Title: EOG090X0JXG (EOG090X0JXG), Daphnia magna [A0A164SBK9]

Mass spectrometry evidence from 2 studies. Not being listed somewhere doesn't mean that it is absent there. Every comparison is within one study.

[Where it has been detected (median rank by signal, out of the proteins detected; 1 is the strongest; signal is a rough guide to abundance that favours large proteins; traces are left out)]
* whole body | no. 220 of 4400 (1 study)
* gut | no. 320 of 5000 (1 study)
* whole organism | no. 400 of 2300 (1 study)